Equus caballus HDDC3 (HD domain containing 3) [ENSECAP00000014795]

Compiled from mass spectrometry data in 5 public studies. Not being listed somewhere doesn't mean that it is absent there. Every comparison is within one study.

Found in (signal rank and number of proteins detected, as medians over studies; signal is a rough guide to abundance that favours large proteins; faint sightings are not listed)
- right atrium — no. 1200 of 4800 (1 study)
- left atrium — no. 1100 of 3100 (3 studies, 980 to 1900)
- endometrium — no. 920 of 2000 (1 study)
- right ventricle — no. 1500 of 4600 (1 study)
- left ventricle — no. 1500 of 4500 (1 study)
- common digital extensor tendon — no. 1700 of 3800 (1 study)
- superficial digital flexor tendon — no. 2400 of 4600 (1 study)